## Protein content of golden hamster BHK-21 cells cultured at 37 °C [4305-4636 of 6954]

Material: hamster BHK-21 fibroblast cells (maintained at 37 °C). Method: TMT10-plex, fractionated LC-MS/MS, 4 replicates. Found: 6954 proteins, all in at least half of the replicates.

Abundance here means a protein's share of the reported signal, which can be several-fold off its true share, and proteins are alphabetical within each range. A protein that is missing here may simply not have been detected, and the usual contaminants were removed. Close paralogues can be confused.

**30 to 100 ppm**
symbol	protein_id	description
Cyth3	A0A1U7R5Q6	Cytohesin-3 isoform X1
Ern1	A0A3Q0CQE4	non-specific serine/threonine protein kinase
Exoc6	A0A3Q0CIY4	Exocyst complex component
Taf1	A0A1U7Q244	Transcription initiation factor TFIID subunit

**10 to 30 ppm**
gene_name	protein_id	name
Abcd1	A0A1U7QVP7	ATP-binding cassette sub-family D member 1 isoform X1
Acp5	A0A1U7QQ76	Tartrate-resistant acid phosphatase type 5
Actr1b	A0A1U7QJU9	Beta-centractin
Acvr2a	A0A1U7Q9T3	Serine/threonine-protein kinase receptor
Adam19	A0A1U7Q7M1	Disintegrin and metalloproteinase domain-containing protein 19 isoform X1
Adnp2	A0A1U8CHJ6	ADNP homeobox protein 2
Ankrd44	A0A3Q0D7M6	Serine/threonine-protein phosphatase 6 regulatory ankyrin repeat subunit B isoform X3
Ap1s1	A0A3Q0D6Q7	AP complex subunit sigma
Ap2s1	A0A1U7RDI0	AP complex subunit sigma
Arhgap27	A0A3Q0CQJ4	Rho GTPase-activating protein 27
Arl3	A0A1U8D2W6	ADP-ribosylation factor-like protein 3
Arl8a	A0A1U7QJA5	ADP-ribosylation factor-like protein 8A
Asap1	A0A3Q0D5H5	Arf-GAP with SH3 domain ANK repeat and PH domain-containing protein 1
Atf7ip	A0A1U8BUN0	Activating transcription factor 7-interacting protein 1 isoform X3
Atpaf2	A0A1U8BI70	ATP synthase mitochondrial F1 complex assembly factor 2 isoform X2
B3galt6	A0A1U7QHU1	Hexosyltransferase
Bach1	A0A3Q0CWQ1	Transcription regulator protein BACH1
Bag1	A0A3Q0D081	BAG family molecular chaperone regulator 1
Baz1b	A0A3Q0D6N8	Tyrosine-protein kinase BAZ1B
Bcl10	A0A1U7R8R5	B-cell lymphoma/leukemia 10
Bet1l	A0A1U7Q535	BET1-like protein
Bicd1	A0A3Q0CV63	Protein bicaudal D homolog 1
Bloc1s5	A0A1U7QHU9	Biogenesis of lysosome-related organelles complex 1 subunit 5
Bmi1	A0A1U8CEZ4	Polycomb complex protein BMI-1
Bnip2	A0A1U7QMV7	BCL2/adenovirus E1B 19 kDa protein-interacting protein 2 isoform X5
Brap	A0A1U7R6V2	BRCA1-associated protein
Brat1	A0A1U8CBW9	BRCA1-associated ATM activator 1
Brcc3	A0A1U8D0T1	Lys-63-specific deubiquitinase
Brd3	A0A3Q0DBJ2	Bromodomain-containing protein 3
Brd8	A0A3Q0DBB7	Bromodomain-containing protein 8 isoform X4
Brms1	A0A1U7QBF5	Breast cancer metastasis-suppressor 1
Bsdc1	A0A1U7R4Z7	BSD domain-containing protein 1
Btbd2	A0A3Q0DCE7	BTB/POZ domain-containing protein 2
Bud23	A0A1U7QTA8	Probable 18S rRNA (Guanine-N(7))-methyltransferase isoform X1
Cab39l	A0A3Q0CZ74	Calcium-binding protein 39-like
Camk1	A0A1U8BRR1	Calcium/calmodulin-dependent protein kinase type 1 isoform X1
Cav2	A0A1U7R7A6	Caveolin
Ccdc186	A0A1U8BPP3	Coiled-coil domain-containing protein 186
Ccdc61	A0A1U8CYD9	Centrosomal protein CCDC61
Ccny	A0A1U7R131	Cyclin-Y isoform X1
Cdc123	A0A1U7QUM8	Translation initiation factor eIF2 assembly protein
Cdipt	A0A1U7QBZ9	CDP-diacylglycerol--inositol 3-phosphatidyltransferase
Cdk8	A0A3Q0D656	Cyclin-dependent kinase 8 isoform X7
Cdk9	A0A1U7R4Z0	Cyclin-dependent kinase 9
Cdkn1a	A0A1U7R0J7	Cyclin-dependent kinase inhibitor 1
Cenph	A0A3Q0CDL2	Centromere protein H
Cenpq	A0A1U8C401	Centromere protein Q
Cep290	A0A3Q0CLS0	Centrosomal protein of 290 kDa
Chmp1b	A0A1U7QLG3	Charged multivesicular body protein 1b
CIRP	A0A0H5AWX5	Cold-inducible RNA-binding protein
Clcn5	A0A3Q0DFR9	Chloride channel protein
Cldnd1	A0A3Q0D0H0	Claudin domain-containing protein 1
Clk3	A0A1U7QN84	dual-specificity kinase
Cmss1	A0A3Q0D1P5	Protein CMSS1
Cobl	A0A1U8CQW3	Protein cordon-bleu isoform X5
Coil	A0A1U8C0P7	Coilin
Commd5	A0A1U8CMH0	COMM domain-containing protein 5
Crispld2	A0A1U7Q8X1	Cysteine-rich secretory protein LCCL domain-containing 2
Ctnnd1	A0A3Q0D0A7	Catenin delta-1 isoform X12
CUNH12orf43	A0A3Q0D5F7	Protein CUSTOS
CUNH1orf131	A0A1U7QEX4	Uncharacterized protein C1orf131 homolog
CUNH5orf24	A0A1U7QSU4	UPF0461 protein C5orf24 homolog
CUNH6orf47	A0A1U8CZL3	Uncharacterized protein C6orf47 homolog
Cux1	A0A1U8CL22	Homeobox protein cut-like
Dalrd3	A0A1U7QX86	DALR anticodon-binding domain-containing protein 3 isoform X4
Dhx33	A0A1U7Q8C3	RNA helicase
Dnajc16	A0A3Q0D8G9	DnaJ homolog subfamily C member 16
Dohh	A0A1U7R8N9	Deoxyhypusine hydroxylase
Drosha	A0A1U7R2D8	ribonuclease III
Dtnbp1	A0A1U7Q3Q4	Dysbindin isoform X2
E2f4	A0A1U7QZF1	Transcription factor E2F4
Ect2	A0A3Q0CPV2	Protein ECT2 isoform X3
Eif5a2	A0A3Q0CJ07	Eukaryotic translation initiation factor 5A
Elf2	A0A1U8C3Y2	ETS-related transcription factor Elf-2 isoform X5
Elovl5	A0A1U7Q9F5	Elongation of very long chain fatty acids protein 5
Eny2	A0A1U7QQR5	Transcription and mRNA export factor ENY2
Errfi1	A0A1U7QUD2	ERBB receptor feedback inhibitor 1
Exog	A0A1U7R9C7	Nuclease EXOG mitochondrial isoform X1
Exosc1	A0A3Q0CDW2	Exosome complex component CSL4
Eya3	A0A3Q0D636	Eyes absent homolog
Fam126a	A0A1U8D015	Hyccin isoform X2
Fam49b	A0A3Q0D3G5	Protein FAM49B
Fau	A0A1U7QDP0	Ubiquitin-like protein fubi and ribosomal protein S30
Fibp	A0A1U7Q6B8	Acidic fibroblast growth factor intracellular-binding protein isoform X2
Fis1	A0A3Q0D356	Mitochondrial fission 1 protein
Fmnl3	A0A1U7Q825	Formin-like protein 3 isoform X1
Fpgs	A0A1U7RFF8	Folylpolyglutamate synthase
Fry	A0A3Q0DBC5	Protein furry homolog
Fubp1	A0A1U7R8X3	Far upstream element-binding protein 1 isoform X10
Fut8	A0A1U8BXM9	Alpha-(1 6)-fucosyltransferase
Gabarap	A0A1U7QJU0	Gamma-aminobutyric acid receptor-associated protein
Galnt4	A0A1U8D3T3	Polypeptide N-acetylgalactosaminyltransferase
Gan	A0A3Q0CQ15	Gigaxonin
Gas2l3	A0A1U7Q4A5	GAS2-like protein 3
Gatb	A0A1U7QSV1	Glutamyl-tRNA(Gln) amidotransferase subunit B mitochondrial
Glb1	A0A3Q0CYI3	Beta-galactosidase
Gltp	A0A1U7R1B9	Glycolipid transfer protein
Golm1	A0A1U8C8M0	Golgi membrane protein 1
Gpsm1	A0A1U7QYF7	G-protein-signaling modulator 1 isoform X1
Gtf3c6	A0A1U8BVB4	General transcription factor 3C polypeptide 6
Guf1	A0A1U7QTH9	Translation factor GUF1 mitochondrial isoform X1
Gzf1	A0A1U8BTP5	GDNF-inducible zinc finger protein 1
Haus1	A0A1U7QWY8	HAUS augmin-like complex subunit 1
Hdac3	A0A1U7QMI4	Histone deacetylase
Hdhd3	A0A1U7QXK1	Haloacid dehalogenase-like hydrolase domain-containing protein 3
Heatr5a	A0A3Q0CVQ7	HEAT repeat-containing protein 5A
Hectd4	A0A3Q0D8M8	Probable E3 ubiquitin-protein ligase HECTD4
Hgfac	A0A1U8BWG5	Hepatocyte growth factor activator
Hgsnat	A0A3Q0CJF4	Heparan-alpha-glucosaminide N-acetyltransferase isoform X2
Hirip3	A0A1U8BRC3	HIRA-interacting protein 3
Hmgcr	A0A1U8CMG6	3-hydroxy-3-methylglutaryl coenzyme A reductase
Hmgn3	A0A1U7QGY4	High mobility group nucleosome-binding domain-containing protein 3
Hnmt	A0A1U8CJL9	Histamine N-methyltransferase
Hps3	A0A3Q0D7B8	Hermansky-Pudlak syndrome 3 protein
Hs1bp3	A0A1U7R1J4	HCLS1-binding protein 3
Hspa2	A0A3Q0CUY5	Heat shock-related 70 kDa protein 2
Hspb8	A0A1U7QHG7	Heat shock protein beta-8
Hspbap1	A0A1U8C2S2	HSPB1-associated protein 1
Idua	A0A3Q0D319	Alpha-L-iduronidase isoform X3
Igfbp7	A0A1U7R6Z7	Insulin-like growth factor-binding protein 7
Ighmbp2	A0A1U7Q251	DNA-binding protein SMUBP-2
Il18	A0A1U7QA55	Interleukin-18
Il1rap	A0A1U7Q7B6	Interleukin-1 receptor accessory protein
Inhbe	A0A1U7R2Q1	Inhibin beta E chain
Ipo13	A0A3Q0DE87	Importin-13
Itgb8	A0A1U8CLJ9	Integrin beta
Jak2	A0A1U7QD80	Tyrosine-protein kinase
Jpt2	A0A1U7QV76	Hematological and neurological expressed 1-like protein
Junb	A0A1U7R710	Transcription factor JunB
Kank1	A0A1U7Q2R3	KN motif and ankyrin repeat domain-containing protein 1
Kat2a	A0A1U7RHJ2	Histone acetyltransferase
Kat8	A0A1U7QED9	Histone acetyltransferase
Katna1	A0A3Q0CJX6	Katanin p60 ATPase-containing subunit A1
Kdelr2	A0A1U7QJ28	ER lumen protein-retaining receptor
Kiaa0907	A0A1U7R3C6	KH homology domain-containing protein 4
Kif1c	A0A3Q0CLC3	Kinesin-like protein KIF1C isoform X2
Knstrn	A0A1U7QEN7	Small kinetochore-associated protein
Kyat3	A0A1U7R8T4	Kynurenine--oxoglutarate transaminase 3
LOC101822730	A0A1U7R5S8	glutathione transferase
LOC101824546	A0A3Q0D4D7	Oncostatin-M-specific receptor subunit beta
LOC101824670	A0A1U8CRN0	Mediator of DNA damage checkpoint protein 1
LOC101825519	A0A3Q0DC73	Cytochrome P450 4F6-like
LOC101826223	A0A1U8CXU1	SURF1-like protein
LOC101827118	A0A1U7QIR2	Protein SCO2 homolog mitochondrial
LOC101828182	A0A1U8BSW4	Serotransferrin
LOC101828289	A0A1U8C158	Broad substrate specificity ATP-binding cassette transporter ABCG2
LOC101829141	A0A1U8BR66	Histone H1.3
LOC101830367	A0A1U7QXC0	Charged multivesicular body protein 1b-2
LOC101830603	A0A3Q0CY51	Death domain-containing membrane protein NRADD-like isoform X2
LOC101832949	A0A3Q0CIM2	F-box/WD repeat-containing protein 12-like
LOC101835201	A0A1U7QDS4	Dr1-associated corepressor isoform X2
LOC101835666	A0A1U8CVE7	28S ribosomal protein S36 mitochondrial
LOC101836661	A0A1U7Q4Q1	COBW domain-containing protein 1 isoform X1
LOC101837612	A0A1U8C6E0	Cytochrome c oxidase subunit 7A-related protein mitochondrial
LOC101837857	A0A1U7RH64	Cell division cycle protein 27 homolog
LOC101842784	A0A1U7QRK9	Cytochrome c oxidase copper chaperone
LOC101844632	A0A3Q0CI98	COP9 signalosome complex subunit 7b
LOC101844896	A0A1U7QYK8	DNA-directed RNA polymerase subunit
LOC106022581	A0A1U8D0E8	Microtubule-associated protein 1B-like
LOC106022741	A0A1U8CU98	IkappaB kinase complex-associated protein
LOC106022851	A0A1U8D2A7	Midasin-like
LOC106022892	A0A1U8D3W0	Tubulin-specific chaperone D-like
LOC106022904	A0A1U8CS59	tRNA-splicing endonuclease subunit Sen2
LOC106023064	A0A1U8D4G8	Small subunit processome component 20 homolog
LOC110339861	A0A3Q0CJ02	Activating signal cointegrator 1
Lpcat4	A0A1U7Q347	Lysophospholipid acyltransferase LPCAT4
Lrp10	A0A1U7REM0	Low-density lipoprotein receptor-related protein 10
Lrrc17	A0A1U7R762	Leucine-rich repeat-containing protein 17
Lrrc8c	A0A3Q0D2Y2	Volume-regulated anion channel subunit LRRC8C isoform X5
Lypla1	A0A1U7QTZ0	Acyl-protein thioesterase 1
Man2b2	A0A1U8BWR3	Alpha-mannosidase
Manea	A0A1U7Q8Q3	Glycoprotein endo-alpha-1 2-mannosidase
Map3k4	A0A3Q0C9G6	Mitogen-activated protein kinase kinase kinase 4 isoform X2
Mccc2	A0A3Q0CDT6	methylcrotonoyl-CoA carboxylase
Med25	A0A1U8CJU5	Mediator of RNA polymerase II transcription subunit 25
Med4	A0A1U7Q6M7	Mediator of RNA polymerase II transcription subunit 4
Med6	A0A1U7QTJ0	Mediator of RNA polymerase II transcription subunit 6
Mfap3l	A0A1U7QXL3	Microfibrillar-associated protein 3-like isoform X1
Mfge8	A0A1U8CFQ1	Lactadherin isoform X1
Mgat2	A0A1U7QFK0	Alpha-1 6-mannosyl-glycoprotein 2-beta-N-acetylglucosaminyltransferase
Mrpl27	A0A1U8CBU8	39S ribosomal protein L27 mitochondrial
Mrpl54	A0A1U7R8G4	Large ribosomal subunit protein mL54
Mrps18b	A0A1U7R7H7	Small ribosomal subunit protein mS40
Mtif3	A0A1U7R8D3	Translation initiation factor IF-3 mitochondrial
Mtmr9	A0A1U7QXS9	Myotubularin-related protein 9
Mtx3	A0A1U8CMJ7	Metaxin
Myh11	A0A3Q0D2E6	Myosin-11
Nacc1	A0A1U8D0H7	Nucleus accumbens-associated protein 1
Nagk	A0A1U7Q6T1	N-acetyl-D-glucosamine kinase
Nanp	A0A1U7QF43	N-acylneuraminate-9-phosphatase isoform X1
Nat9	A0A1U7QNT4	N-acetyltransferase 9
ND1	C9VZQ7	NADH-ubiquinone oxidoreductase chain 1
Ndrg1	A0A3Q0D3I4	Protein NDRG1
Ndrg3	A0A3Q0DA98	Protein NDRG3
Ndufb3	A0A1U7QBY9	NADH dehydrogenase [ubiquinone] 1 beta subcomplex subunit 3
Nectin3	A0A1U7QLN5	Nectin-3 isoform X1
Nfat5	A0A3Q0CVV3	Nuclear factor of activated T-cells 5
Nfatc3	A0A1U7QLD4	Nuclear factor of activated T-cells cytoplasmic 3
Nfrkb	A0A1U7RCU8	Nuclear factor related to kappa-B-binding protein isoform X6
Nme7	A0A3Q0CSB3	Nucleoside diphosphate kinase homolog 7
Nmnat1	A0A3Q0D4L3	Nicotinamide-nucleotide adenylyltransferase
Nol12	A0A1U7Q3Y1	Nucleolar protein 12
Nrbp1	A0A1U7QS84	Nuclear receptor-binding protein isoform X2
Nt5dc1	A0A3Q0CWY3	5'-nucleotidase domain-containing protein 1 isoform X2
Nudcd2	A0A1U7QE61	NudC domain-containing protein 2
Numb	A0A1U8BXK2	Protein numb homolog isoform X4
Ogfr	A0A1U8C179	Opioid growth factor receptor isoform X2
Opa3	A0A1U7R2W4	Optic atrophy 3 protein isoform X2
Orc4	A0A1U8BXN5	Origin recognition complex subunit 4
Osbpl2	A0A1U7QWG1	Oxysterol-binding protein
Ostc	A0A1U7R019	Oligosaccharyltransferase complex subunit
Otulin	A0A3Q0D4W8	Ubiquitin thioesterase otulin
Oxsm	A0A1U8CB11	3-oxoacyl-[acyl-carrier-protein] synthase mitochondrial
Pacs1	A0A1U7QBF1	Phosphofurin acidic cluster sorting protein 1 isoform X2
Pak3	A0A1U8CED6	Serine/threonine-protein kinase PAK 3
Pawr	A0A3Q0CLK7	PRKC apoptosis WT1 regulator protein
Pdcd2l	A0A1U7R6D8	Programmed cell death protein 2-like
Pex1	A0A3Q0DC00	Peroxisomal ATPase PEX1
Pex11b	A0A1U7R2C7	Peroxisomal membrane protein 11B isoform X2
Pfdn1	A0A3Q0DAU0	Prefoldin subunit 1
Pfkfb2	A0A1U8C8S8	6-phosphofructo-2-kinase/fructose-2 6-bisphosphatase 2
Phlda1	A0A1U7Q8W6	Pleckstrin homology-like domain family A member 1
Phrf1	A0A1U8BZ28	PHD and RING finger domain-containing protein 1 isoform X5
Pikfyve	A0A1U7QBW6	1-phosphatidylinositol-3-phosphate 5-kinase
Pip4k2b	A0A1U7QWB6	Phosphatidylinositol 5-phosphate 4-kinase type-2 beta
Plcd3	A0A1U7QLL4	Phosphoinositide phospholipase C
Plxdc2	A0A3Q0D9L7	Plexin domain-containing protein 2
Pmepa1	A0A1U7QL49	Protein TMEPAI
Pmvk	A0A3Q0D7Z1	Phosphomevalonate kinase
Pnpla6	A0A3Q0DHE9	Neuropathy target esterase
Pole2	A0A3Q0CV26	DNA polymerase epsilon subunit
Pot1	A0A1U8CFZ7	Protection of telomeres protein 1
Pphln1	A0A1U8BKS1	Periphilin-1 isoform X5
Ppm1e	A0A1U7QMB6	Protein phosphatase 1E
Prdm2	A0A1U7R7L6	PR domain zinc finger protein 2 isoform X5
Prkdc	A0A3Q0D7M1	DNA-dependent protein kinase catalytic subunit
Prlr	A0A1U7QFQ1	Prolactin receptor
Prrg1	A0A1U7R455	Transmembrane gamma-carboxyglutamic acid protein 1
Psmg3	A0A1U7QJ54	Proteasome assembly chaperone 3
Rab31	A0A1U7QYA3	Ras-related protein Rab-31 isoform X1
Rap2c	A0A1U7RG55	Ras-related protein Rap-2
Rbck1	A0A3Q0CVS2	RanBP-type and C3HC4-type zinc finger-containing protein 1
Rbm45	A0A1U8CMJ6	RNA-binding protein 45
Rbm8a	A0A1U7QR19	RNA-binding protein 8A
Rbmx2	A0A1U8CCZ5	RNA-binding motif protein X-linked 2
Rdh13	A0A1U7QQZ2	Retinol dehydrogenase 13
Rgp1	A0A1U8C6F3	RAB6A-GEF complex partner protein 2 isoform X1
Rnaseh2c	A0A1U7QBD5	Ribonuclease H2 subunit C
Rpap1	A0A1U8CPR7	RNA polymerase II-associated protein 1
Rraga	A0A1U7QA17	Ras-related GTP-binding protein
Rsrc1	A0A1U8C4Q6	Serine/Arginine-related protein 53
Rwdd1	A0A1U7Q8Z5	RWD domain-containing protein 1
Sars2	A0A3Q0CE04	serine--tRNA ligase
Scfd2	A0A1U7QTX2	Sec1 family domain-containing protein 2 isoform X1
Sde2	A0A1U7QFX7	Replication stress response regulator SDE2
Sel1l3	A0A3Q0CN07	Protein sel-1 homolog 3 isoform X2
Senp1	A0A1U8BHD4	Sentrin-specific protease 1 isoform X4
Shoc2	A0A1U7Q5Q6	Leucine-rich repeat protein SHOC-2
Siae	A0A1U7QMJ5	Sialate O-acetylesterase isoform X1
Slc20a1	A0A1U7QLK4	Phosphate transporter
Slc25a51	A0A1U8C6P3	Solute carrier family 25 member 51
Slc29a1	A0A1U8BWP5	Equilibrative nucleoside transporter 1 isoform X2
Slc38a7	A0A3Q0D3D7	Sodium-coupled neutral amino acid transporter 7
Slc4a1ap	A0A3Q0CQW5	Kanadaptin
Smarca2	A0A3Q0CJJ6	Probable global transcription activator SNF2L2
Smarcad1	A0A1U8C153	SWI/SNF-related matrix-associated actin-dependent regulator of chromatin subfamily A containing DEAD/H box 1
Snx18	A0A1U7Q3F0	Sorting nexin
Sos1	A0A1U7QV35	Son of sevenless homolog 1
Spout1	A0A1U7RBY4	Methyltransferase C9orf114 homolog
Spty2d1	A0A3Q0CGB5	Protein SPT2 homolog
Srcap	A0A3Q0CUI6	Helicase SRCAP
Sssca1	A0A1U7Q4X3	Sjoegren syndrome/scleroderma autoantigen 1
Steap1	A0A1U7R1Z3	Metalloreductase STEAP1
Stim2	A0A1U7QBH9	Stromal interaction molecule 2 isoform X2
Stoml1	A0A1U7Q5C2	Stomatin-like protein 1 isoform X2
Strn4	A0A1U7R5M6	Striatin-4 isoform X2
Stx2	A0A1U7R6R4	Syntaxin-2 isoform X2
Sumf1	A0A1U8BE32	Sulfatase-modifying factor 1
Taf6	A0A1U7R3W9	Transcription initiation factor TFIID subunit 6
Tbc1d10a	A0A1U7QM25	TBC1 domain family member 10A
Tbc1d4	A0A1U8C0B1	TBC1 domain family member 4 isoform X2
Tead1	A0A1U8C0E5	Transcriptional enhancer factor TEF-1
Tex30	A0A1U7Q884	Testis-expressed protein 30
Tjap1	A0A1U8C445	Tight junction-associated protein 1 isoform X2
Tm7sf2	A0A3Q0CNN1	Delta(14)-sterol reductase TM7SF2
Tmem115	A0A1U7QUG1	Transmembrane protein 115
Tmem181	A0A3Q0CD62	Transmembrane protein 181
Tmem192	A0A1U7QJG2	Transmembrane protein 192
Tmem201	A0A1U8C7Q1	Transmembrane protein 201
Tmem245	A0A1U7QPK3	Transmembrane protein 245
Tmem47	A0A1U8CNP6	Transmembrane protein 47
Tmem55a	A0A1U7Q3W8	Phosphatidylinositol-4 5-bisphosphate 4-phosphatase
Tor1b	A0A3Q0DBQ7	Torsin
Tpx2	A0A1U8CMD6	Targeting protein for Xklp2 isoform X3
Traf3ip1	A0A1U7R942	TRAF3-interacting protein 1 isoform X1
Trappc4	A0A1U7QMZ1	Trafficking protein particle complex subunit
Trappc5	A0A1U7R3U8	Trafficking protein particle complex subunit 5
Trim3	A0A1U8D0R3	RING-type E3 ubiquitin transferase
Trim32	A0A1U7QB28	RING-type E3 ubiquitin transferase
Trim35	A0A1U7QXQ4	Tripartite motif-containing protein 35
Trnau1ap	A0A3Q0D625	tRNA selenocysteine 1-associated protein 1
Tsc22d2	A0A1U7QFJ1	TSC22 domain family protein 2
Ttc21b	A0A1U7QDF4	Tetratricopeptide repeat protein 21B
Ttl	A0A1U7QJ48	Tubulin--tyrosine ligase
Tvp23b	A0A1U7Q495	Golgi apparatus membrane protein TVP23 homolog
Twistnb	A0A3Q0CVH2	DNA-directed RNA polymerase subunit
Txn2	A0A1U8BGX7	Thioredoxin mitochondrial
Ube2d3	A0A1U8CG12	Ubiquitin-conjugating enzyme E2 D3
Ube2v1	A0A3Q0CYQ4	Ubiquitin-conjugating enzyme E2 variant 1
Uhrf1bp1l	A0A3Q0CNL1	UHRF1-binding protein 1-like isoform X2
Uimc1	A0A3Q0D328	BRCA1-A complex subunit RAP80
Unc5b	A0A3Q0CRF7	Netrin receptor UNC5
Urod	A0A1U7QEC4	Uroporphyrinogen decarboxylase
Uros	A0A1U8CB12	uroporphyrinogen-III synthase
Usp22	A0A1U7Q471	Ubiquitin carboxyl-terminal hydrolase
Usp30	A0A1U7R424	Ubiquitin carboxyl-terminal hydrolase
Vipas39	A0A1U8CHN3	Spermatogenesis-defective protein 39 homolog
Wdr55	A0A1U7QJU1	WD repeat-containing protein 55
Wrn	A0A3Q0CLH3	DNA 3'-5' helicase
Wwtr1	A0A1U8C7S8	WW domain-containing transcription regulator protein 1 isoform X1
Yipf4	A0A1U7QGT3	Protein YIPF
Zbtb33	A0A1U7QP69	transcriptional regulator Kaiso
Zc3h7a	A0A1U7RD22	Zinc finger CCCH domain-containing protein 7A isoform X3
Zfp62	A0A1U8C3B5	Zinc finger protein 62 homolog isoform X2
Zfyve1	A0A1U7Q8E8	Zinc finger FYVE domain-containing protein 1
Zfyve9	A0A3Q0CTX2	Zinc finger FYVE domain-containing protein
Znf22	A0A1U8BE14	Zinc finger protein 22
Znf281	A0A1U7QUS8	Zinc finger protein 281